**2-Hydroxy-4-(methylthio)butyric acid**

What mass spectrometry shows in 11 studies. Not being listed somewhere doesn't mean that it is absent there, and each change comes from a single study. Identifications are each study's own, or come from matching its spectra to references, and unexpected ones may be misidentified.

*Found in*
feces (Homo sapiens) | 2 studies
liver (Mus musculus) | 2 studies
brain (Danio rerio) | 1 study
eye (Danio rerio) | 1 study
fin (Danio rerio) | 1 study
heart (Danio rerio) | 1 study
intestine (Danio rerio) | 1 study
liver (Danio rerio) | 1 study
muscle (Danio rerio) | 1 study
blood serum (Danio rerio) | 1 study
sputum (Homo sapiens) | 1 study
urine (Homo sapiens) | 1 study
placenta (Mus musculus) | 1 study
blood plasma (Mus musculus) | 1 study
lung tumor-derived cell lines (Mus musculus) | 1 study
blood serum (Mus musculus) | 1 study

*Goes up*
serum of adult male CD2F1 mice bearing C26 colon carcinoma tumors | cachectic vs non-cachectic C26 tumor, both on isocaloric feeding | 1.7-fold (n=10)

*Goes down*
serum of adult zebrafish | antimicrobials vs untreated control | 2.6-fold (n=8)
brain of adult zebrafish | antimicrobials vs untreated control | 1.6-fold (n=8)
eye of adult zebrafish | antimicrobials vs untreated control | 1.9-fold (n=8)
liver of adult zebrafish | antimicrobials vs untreated control | 2.1-fold (n=8)
skeletal muscle of adult zebrafish | antimicrobials vs untreated control | 1.9-fold (n=9)
urine of patients with lung cancer | last week before death vs more than 12 weeks before death | 1.8-fold (n=26)